**pctB (Methyl-accepting chemotaxis protein PctB), Pseudomonas aeruginosa [Q9HW91]**

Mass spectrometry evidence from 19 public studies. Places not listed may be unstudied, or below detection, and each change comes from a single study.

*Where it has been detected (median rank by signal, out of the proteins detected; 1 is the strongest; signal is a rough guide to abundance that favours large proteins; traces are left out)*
cultured cells (Pseudomonas aeruginosa with Pseudomonas phage WCHPA-P1) — no. 340 of 3400 (1 study)
cultured cells (Pseudomonas aeruginosa with Pseudomonas phage phiKZ) — no. 500 of 3000 (2 studies, 160 to 840)
cultured cells — no. 550 of 2700 (15 studies, middle half 230 to 910)
intracellular in epithelial cells (Pseudomonas aeruginosa with Homo sapiens) — no. 1300 of 4200 (1 study)

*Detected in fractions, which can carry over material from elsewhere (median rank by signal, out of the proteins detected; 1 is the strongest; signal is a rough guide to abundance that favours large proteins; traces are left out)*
cultured cells, extracellular vesicles — no. 180 of 1200 (1 study)
cultured cells, membranes — no. 360 of 3600 (1 study)

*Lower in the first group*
nutrient-replete growth vs 48 h nitrogen starvation — Pseudomonas aeruginosa UCBPP-PA14 cells in MOPS minimal medium — 2.4× (n=4)